Oryza sativa LOC_Os03g59220 – Cytochrome b-c1 complex subunit 7

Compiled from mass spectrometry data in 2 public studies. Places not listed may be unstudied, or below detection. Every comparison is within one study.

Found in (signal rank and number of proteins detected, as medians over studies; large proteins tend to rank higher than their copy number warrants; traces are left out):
anther	#570 of 1700 (1 study)
shoot (Oryza sativa with Rhizoctonia solani)	#1200 of 4300 (1 study)
shoot	#1500 of 4300 (1 study)

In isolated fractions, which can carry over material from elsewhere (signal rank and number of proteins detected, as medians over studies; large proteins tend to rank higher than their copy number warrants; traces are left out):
shoot, extracellular vesicles (Oryza sativa with Rhizoctonia solani)	#400 of 3300 (1 study)
shoot, extracellular vesicles	#600 of 3900 (1 study)